**Sensor protein kinase HptS (hptS), Staphylococcus aureus**

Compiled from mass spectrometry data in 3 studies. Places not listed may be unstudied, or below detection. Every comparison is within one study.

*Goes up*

ciprofloxacin-resistant Staphylococcus aureus (strain NCTC 8325 background); A549 cell infection environment vs TSB medium: quantified only in Cip-R A549 (n=3)
ciprofloxacin-sensitive Staphylococcus aureus (strain NCTC 8325 background); A549 cell infection environment vs TSB medium: 6.8× (n=3)
Staphylococcus aureus USA300 JE2 strains grown in Mueller-Hinton broth; monensin-resistant mutant 2 vs susceptible parent strain: 1.3× (n=2)
Staphylococcus aureus USA300 JE2 strains grown in Mueller-Hinton broth; monensin-resistant mutant 4 vs susceptible parent strain: 1.3× (n=2)

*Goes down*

Staphylococcus aureus USA300 Lac (JE2) cells; 6 µM L15 (5 h) vs DMSO: 1.7× (n=4)